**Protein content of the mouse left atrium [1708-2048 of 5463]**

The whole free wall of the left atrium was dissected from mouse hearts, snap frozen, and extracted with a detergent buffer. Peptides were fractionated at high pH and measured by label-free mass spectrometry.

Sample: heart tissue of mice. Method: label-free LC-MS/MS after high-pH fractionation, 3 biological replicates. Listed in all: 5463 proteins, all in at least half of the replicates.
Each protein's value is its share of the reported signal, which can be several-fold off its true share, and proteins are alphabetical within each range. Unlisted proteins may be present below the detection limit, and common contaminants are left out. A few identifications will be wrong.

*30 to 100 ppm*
Abcb10 (ATP-binding cassette sub-family B member 10, mitochondrial); Abcb7 (Iron-sulfur clusters transporter ABCB7, mitochondrial); Abhd10 (Palmitoyl-protein thioesterase ABHD10, mitochondrial); Acat2 (Acetyl-CoA acetyltransferase, cytosolic); Acbd3 (acyl-Coenzyme A binding domain containing 3); Acyp1 (Acylphosphatase-1); Adrm1 (Proteasomal ubiquitin receptor ADRM1); Afdn (Afadin); Afg2a (ATPase family gene 2 protein homolog A); Agpat3 (1-acyl-sn-glycerol-3-phosphate acyltransferase gamma); Ak9 (Adenylate kinase 9); Akt1 (RAC-alpha serine/threonine-protein kinase); Aldh1a2 (Retinal dehydrogenase 2); Aldh3a1 (Aldehyde dehydrogenase, dimeric NADP-preferring); Alpk3 (Alpha-protein kinase 3); Amacr (Alpha-methylacyl-CoA racemase); Ankrd1 (ankyrin repeat domain 1 (cardiac muscle)); Anp32b (Acidic leucine-rich nuclear phosphoprotein 32 family member B); Ap1g1 (adaptor protein complex AP-1, gamma 1 subunit); Ap1m1 (AP-1 complex subunit mu-1); Aprt (Adenine phosphoribosyltransferase); Arf4 (ADP-ribosylation factor 4); Arih1 (E3 ubiquitin-protein ligase ARIH1); Arrb1 (Beta-arrestin-1); Atp2a3 (Sarcoplasmic/endoplasmic reticulum calcium ATPase 3).
Atp6v0a1 (V-type proton ATPase 116 kDa subunit a 1); Atp6v1e1 (V-type proton ATPase subunit E 1); Atxn2 (ataxin 2); Atxn2l (Ataxin-2-like protein); Bcs1l (Mitochondrial chaperone BCS1); Bnip1 (Vesicle transport protein SEC20); Bola1 (BolA-like protein 1); Btf3 (Transcription factor BTF3); Bzw1 (eIF5-mimic protein 2); C4bpa (C4b-binding protein); Cad (Multifunctional protein CAD); Capza1 (capping protein (actin filament) muscle Z-line, alpha 1); Cars1 (Cysteine--tRNA ligase, cytoplasmic); Cav3 (Caveolin-3); Cbx3 (chromobox 3); Cd163 (Scavenger receptor cysteine-rich type 1 protein M130); Cd47 (Leukocyte surface antigen CD47); Cdk5 (Cyclin-dependent kinase 5); Cds2 (Phosphatidate cytidylyltransferase 2); Celf1 (CUGBP Elav-like family member 1); Celf2 (CUGBP Elav-like family member 2); Clasp2 (CLIP associating protein 2); Clic5 (Chloride intracellular channel protein 5); Clpb (Mitochondrial disaggregase); Cmas (cytidine monophospho-N-acetylneuraminic acid synthetase).
Cmc1 (COX assembly mitochondrial protein homolog); Cmpk2 (UMP-CMP kinase 2, mitochondrial); Cnn2 (Calponin-2); Coa7 (Cytochrome c oxidase assembly factor 7); Cope (Coatomer subunit epsilon); Copg2 (Coatomer subunit gamma-2); Cpne1 (Copine-1); Crmp1 (collapsin response mediator protein 1); Cryl1 (Lambda-crystallin homolog); Csnk2b (Casein kinase II subunit beta); Ctage5 (CTAGE family, member 5); Ctsa (Lysosomal protective protein); Cul2 (Cullin-2); Cyb5r1 (NADH-cytochrome b5 reductase 1); Dazap1 (DAZ-associated protein 1); Dbnl (Drebrin-like protein); Dcps (m7GpppX diphosphatase); Dctn3 (Dynactin subunit 3); Dctn4 (Dynactin subunit 4); Ddx17 (DEAD (Asp-Glu-Ala-Asp) box polypeptide 17); Dip2c (DIP2 disco-interacting protein 2 homolog C (Drosophila)); Dlg1 (Disks large homolog 1); Dmac2l (ATP synthase subunit s, mitochondrial); Dnaja1 (DnaJ homolog subfamily A member 1); Dnajb11 (DnaJ homolog subfamily B member 11).
Drg2 (Developmentally-regulated GTP-binding protein 2); Dut (Deoxyuridine 5'-triphosphate nucleotidohydrolase); Dync1li2 (Cytoplasmic dynein 1 light intermediate chain 2); Dyrk1a (Dual specificity tyrosine-phosphorylation-regulated kinase 1A); Ecm1 (Extracellular matrix protein 1); Edc4 (enhancer of mRNA decapping 4); Eftud2 (elongation factor Tu GTP binding domain containing 2); Ehbp1 (EH domain-binding protein 1); Eif3e (Eukaryotic translation initiation factor 3 subunit E); Eif4a3 (Eukaryotic initiation factor 4A-III); Eif5b (Eukaryotic translation initiation factor 5B); Eng (Endoglin); Epb41l3 (Band 4.1-like protein 3); Epn1 (Epsin-1); Erap1 (Endoplasmic reticulum aminopeptidase 1); Erlin2 (Erlin-2); Etfrf1 (Electron transfer flavoprotein regulatory factor 1); F12 (Coagulation factor XII); Fam210a (Protein FAM210A); Fbln2 (Fibulin-2); Fdxr (NADPH:adrenodoxin oxidoreductase, mitochondrial); Fgf1 (Fibroblast growth factor 1); Flad1 (FAD synthase); Fxn (Frataxin, mitochondrial); G3bp2 (Ras GTPase-activating protein-binding protein 2).
G6pdx (Glucose-6-phosphate 1-dehydrogenase X); Gadd45gip1 (Large ribosomal subunit protein mL64); Galm (Galactose mutarotase); Gbf1 (Golgi-specific brefeldin A-resistance guanine nucleotide exchange factor 1); Get3 (ATPase GET3); Gfm2 (Ribosome-releasing factor 2, mitochondrial); Git1 (ARF GTPase-activating protein GIT1); Gltp (Glycolipid transfer protein); Gng5 (Guanine nucleotide-binding protein G(I)/G(S)/G(O) subunit gamma-5); Gpcpd1 (Glycerophosphocholine phosphodiesterase GPCPD1); Gripap1 (GRIP1-associated protein 1); H1-1 (Histone H1.1); H2-D1 (H-2 class I histocompatibility antigen, D-B alpha chain); Hcfc1 (Host cell factor 1); Hgs (HGF-regulated tyrosine kinase substrate); Hmbs (Porphobilinogen deaminase); Hmgb2 (High mobility group protein B2); Hnrnph2 (Heterogeneous nuclear ribonucleoprotein H2); Hnrnpr (heterogeneous nuclear ribonucleoprotein R); Hnrnpul2 (Heterogeneous nuclear ribonucleoprotein U-like protein 2); Hprt1 (Hypoxanthine-guanine phosphoribosyltransferase); Hras (GTPase HRas); Hscb (HscB iron-sulfur cluster co-chaperone homolog (E. coli)); Hsd17b12 (Very-long-chain 3-oxoacyl-CoA reductase); Hspb3 (Heat shock protein beta-3).
Igbp1 (Immunoglobulin-binding protein 1); Il1rap (Interleukin-1 receptor accessory protein); Inpp5a (Inositol polyphosphate-5-phosphatase A); Isca1 (Iron-sulfur cluster assembly 1 homolog, mitochondrial); Isyna1 (Inositol-3-phosphate synthase 1); Itga2b (Integrin alpha-IIb); Itgb3 (Integrin beta-3); Lamtor3 (Ragulator complex protein LAMTOR3); Lbr (Delta(14)-sterol reductase LBR); Lmcd1 (LIM and cysteine-rich domains protein 1); Lypla2 (Acyl-protein thioesterase 2); Lyrm4 (LYR motif-containing protein 4); Lyrm7 (Complex III assembly factor LYRM7); Maoa (Amine oxidase [flavin-containing] A); Mapk14 (Mitogen-activated protein kinase 14); Mapkapk2 (MAP kinase-activated protein kinase 2); Mapre3 (Microtubule-associated protein RP/EB family member 3); Marcks (Myristoylated alanine-rich C-kinase substrate); Mat2b (Methionine adenosyltransferase 2 subunit beta); Mcam (Cell surface glycoprotein MUC18); Mcts1 (Malignant T-cell-amplified sequence 1); Mcur1 (Mitochondrial calcium uniporter regulator 1); Memo1 (mediator of cell motility 1); Mesd (LRP chaperone MESD); Mfap5 (Microfibrillar-associated protein 5).
Mfn2 (Mitofusin-2); Mia3 (melanoma inhibitory activity 3); Micos13 (MICOS complex subunit MIC13); Mipep (Mitochondrial intermediate peptidase); Mmab (Corrinoid adenosyltransferase MMAB); Mrpl1 (mitochondrial ribosomal protein L1); Mrpl13 (Large ribosomal subunit protein uL13m); Mrpl15 (Large ribosomal subunit protein uL15m); Mrpl2 (Large ribosomal subunit protein uL2m); Mrpl22 (Large ribosomal subunit protein uL22m); Mrpl30 (Large ribosomal subunit protein uL30m); Mrpl4 (Large ribosomal subunit protein uL4m); Mrpl43 (mitochondrial ribosomal protein L43); Mrpl49 (Large ribosomal subunit protein mL49); Mrpl50 (Large ribosomal subunit protein mL50); Mrps15 (Small ribosomal subunit protein uS15m); Mrps23 (Small ribosomal subunit protein mS23); Mrps26 (Small ribosomal subunit protein mS26); Mrps27 (Small ribosomal subunit protein mS27); Mrps28 (Small ribosomal subunit protein bS1m); Mrps6 (Small ribosomal subunit protein bS6m); Mrps7 (Small ribosomal subunit protein uS7m); Msi2 (musashi RNA-binding protein 2); Mtdh (Protein LYRIC); Mtif2 (Translation initiation factor IF-2, mitochondrial).
Mup17 (Major urinary protein 17); Mup20 (Major urinary protein 20); Mycbp (c-Myc-binding protein); Myh14 (Myosin-14); Myof (Myoferlin); Nagk (N-acetyl-D-glucosamine kinase); Nap1l1 (nucleosome assembly protein 1-like 1); Ncln (BOS complex subunit NCLN); Ndufaf3 (NADH dehydrogenase [ubiquinone] 1 alpha subcomplex assembly factor 3); Ndufaf7 (Protein arginine methyltransferase NDUFAF7, mitochondrial); Nedd8 (Ubiquitin-like protein NEDD8); Niban1 (Protein Niban 1); Nif3l1 (NIF3-like protein 1); Nme3 (Nucleoside diphosphate kinase 3); Nmnat3 (Nicotinamide/nicotinic acid mononucleotide adenylyltransferase 3); Nmt1 (Glycylpeptide N-tetradecanoyltransferase 1); Npepl1 (Probable aminopeptidase NPEPL1); Nptn (Neuroplastin); Nt5c3b (7-methylguanosine phosphate-specific 5'-nucleotidase); Nt5dc3 (5'-nucleotidase domain-containing protein 3); Nudt8 (Mitochondrial coenzyme A diphosphatase NUDT8); Nup155 (Nuclear pore complex protein Nup155); Nxf1 (Nuclear RNA export factor 1); Ogn (Mimecan); Ogt (UDP-N-acetylglucosamine--peptide N-acetylglucosaminyltransferase 110 kDa subunit).
Palm (Paralemmin-1); Pam16 (Mitochondrial import inner membrane translocase subunit TIM16); Parva (Alpha-parvin); Pcnp (PEST proteolytic signal-containing nuclear protein); Pcp4l1 (Purkinje cell protein 4-like protein 1); Pcyox1 (Prenylcysteine oxidase 1); Pdxdc1 (Pyridoxal-dependent decarboxylase domain-containing protein 1); Pea15 (Astrocytic phosphoprotein PEA-15); Pepd (Xaa-Pro dipeptidase); Pfdn1 (prefoldin 1); Pgm2 (Phosphopentomutase); Pgrmc1 (Membrane-associated progesterone receptor component 1); Pin1 (Peptidyl-prolyl cis-trans isomerase NIMA-interacting 1); Pitpnb (Phosphatidylinositol transfer protein beta isoform); Plcb3 (1-phosphatidylinositol 4,5-bisphosphate phosphodiesterase beta-3); Plek (Pleckstrin); Plod1 (Procollagen-lysine,2-oxoglutarate 5-dioxygenase 1); Pm20d2 (Xaa-Arg dipeptidase); Pnpo (Pyridoxine-5'-phosphate oxidase); Poldip2 (Polymerase delta-interacting protein 2); Ppic (Peptidyl-prolyl cis-trans isomerase C); Ppip5k2 (diphosphoinositol pentakisphosphate kinase 2); Ppme1 (Protein phosphatase methylesterase 1); Ppp1r12a (Protein phosphatase 1 regulatory subunit 12A); Ppp1r13l (RelA-associated inhibitor).
Ppp1r14c (Protein phosphatase 1 regulatory subunit 14C); Ppp3ca (Protein phosphatase 3 catalytic subunit alpha); Ppp6c (Serine/threonine-protein phosphatase 6 catalytic subunit); Ppp6r3 (protein phosphatase 6, regulatory subunit 3); Preb (Guanine nucleotide-exchange factor SEC12); Prepl (Prolyl endopeptidase-like); Prkag2 (5'-AMP-activated protein kinase subunit gamma-2); Prorsd1 (Prolyl-tRNA synthetase associated domain-containing protein 1); Prrc2c (Protein PRRC2C); Prune1 (Exopolyphosphatase PRUNE1); Psmg1 (Proteasome assembly chaperone 1); Pxn (paxillin); Qki (KH domain-containing RNA-binding protein QKI); Qsox1 (Sulfhydryl oxidase 1); Rab11fip5 (Rab11 family-interacting protein 5); Rab3gap2 (RAB3 GTPase activating protein subunit 2); Rbbp9 (Serine hydrolase RBBP9); Rbm3 (RNA binding motif protein 3); Rbm38/Rbm24 (RNA-binding protein 38); Rbp4 (retinol binding protein 4, plasma); Rcn1 (Reticulocalbin-1); Rdh13 (Retinol dehydrogenase 13); Rgs6 (regulator of G-protein signaling 6); Rigi (Antiviral innate immune response receptor RIG-I); Rnf114 (E3 ubiquitin-protein ligase RNF114).
Rpl37a (Large ribosomal subunit protein eL43); Rps15 (Small ribosomal subunit protein uS19); Rps24 (Small ribosomal subunit protein eS24); Rras2 (Ras-related protein R-Ras2); Rtn3 (Reticulon-3); S100a4 (Protein S100-A4); Sae1 (SUMO-activating enzyme subunit 1); Sar1b (Small COPII coat GTPase SAR1B); Scamp1 (Secretory carrier-associated membrane protein 1); Sds (L-serine dehydratase/L-threonine deaminase); Sec13 (Protein SEC13 homolog); Sec16a (Protein transport protein Sec16A); Sec24d (Sec24 related gene family, member D (S. cerevisiae)); Serpina6 (Corticosteroid-binding globulin); Setdb1 (SET domain, bifurcated 1); Sf3b2 (Splicing factor 3B subunit 2); Sf3b3 (Splicing factor 3B subunit 3); Sgta (Small glutamine-rich tetratricopeptide repeat-containing protein alpha); Sh3bgrl (Adapter Sh3bgrl); Sh3bgrl3 (SH3 domain-binding glutamic acid-rich-like protein 3); Sh3kbp1 (SH3 domain-containing kinase-binding protein 1); Slc12a4 (Solute carrier family 12 member 4); Slc12a7 (Solute carrier family 12 member 7); Slc20a2 (Sodium-dependent phosphate transporter 2); Slc2a4 (Solute carrier family 2, facilitated glucose transporter member 4).
Smc3 (Structural maintenance of chromosomes protein 3); Snrnp200 (U5 small nuclear ribonucleoprotein 200 kDa helicase); Snrpd1 (Small nuclear ribonucleoprotein Sm D1); Sntb2 (syntrophin, basic 2); Snx1 (sorting nexin 1); Snx12 (sorting nexin 12); Sod3 (Extracellular superoxide dismutase [Cu-Zn]); Spart (Spartin); Srp54 (Signal recognition particle subunit SRP54); Srp68 (Signal recognition particle subunit SRP68); Srpra (Signal recognition particle receptor subunit alpha); Srrt (serrate RNA effector molecule homolog (Arabidopsis)); Srsf7 (Serine/arginine-rich splicing factor 7); Ssbp1 (Single-stranded DNA-binding protein, mitochondrial); Stat1 (signal transducer and activator of transcription 1); Stk24 (Serine/threonine-protein kinase 24); Stk4 (Serine/threonine-protein kinase 4); Stxbp1 (Syntaxin-binding protein 1); Stxbp3 (Syntaxin-binding protein 3); Sun2 (SUN domain-containing protein 2); Supv3l1 (ATP-dependent RNA helicase SUPV3L1, mitochondrial); Svil (Supervillin); Sync (Syncoilin); Tars3 (Threonine--tRNA ligase 2, cytoplasmic); Tbcb (Tubulin-folding cofactor B).
Tecrl (Trans-2,3-enoyl-CoA reductase-like); Tfam (Transcription factor A, mitochondrial); Tgfbi (Transforming growth factor-beta-induced protein ig-h3); Tjp2 (Tight junction protein 2); Tkfc (Triokinase/FMN cyclase); Tmlhe (trimethyllysine hydroxylase, epsilon); Tmsb10 (Thymosin beta-10); Tmx1 (Thioredoxin-related transmembrane protein 1); Tmx2 (Thioredoxin-related transmembrane protein 2); Tmx4 (Thioredoxin-related transmembrane protein 4); Tnpo1 (Transportin-1); Tns2 (Tensin-2); Tomm20 (Mitochondrial import receptor subunit TOM20 homolog); Tpd52 (tumor protein D52); Tpp1 (Tripeptidyl-peptidase 1); Trip10 (Cdc42-interacting protein 4); Tsg101 (Tumor susceptibility gene 101 protein); Tst (Thiosulfate sulfurtransferase); Tuba1a (Tubulin alpha-1A chain); Tubb6 (Tubulin beta-6 chain); Uap1 (UDP-N-acetylglucosamine pyrophosphorylase 1); Uba2 (SUMO-activating enzyme subunit 2); Ube2o ((E3-independent) E2 ubiquitin-conjugating enzyme UBE2O); Ube3a (Ubiquitin-protein ligase E3A); Ubl4a (Ubiquitin-like protein 4A).
Ubqln1 (Ubiquilin-1); Ubqln2 (Ubiquilin-2); Ubqln4 (Ubiquilin-4); Ubxn6 (UBX domain-containing protein 6); Ufl1 (E3 UFM1-protein ligase 1); Ufm1 (Ubiquitin-fold modifier 1); Usp24 (ubiquitin specific peptidase 24); Usp39 (Ubiquitin carboxyl-terminal hydrolase 39); Usp48 (Ubiquitin carboxyl-terminal hydrolase 48); Vps36 (Vacuolar protein-sorting-associated protein 36); Wfs1 (Wolframin); Wnk1 (Serine/threonine-protein kinase WNK1); Xpo1 (Exportin-1); Ykt6 (Synaptobrevin homolog YKT6); Yme1l1 (ATP-dependent zinc metalloprotease YME1L1); Ythdf3 (YTH domain-containing family protein 3).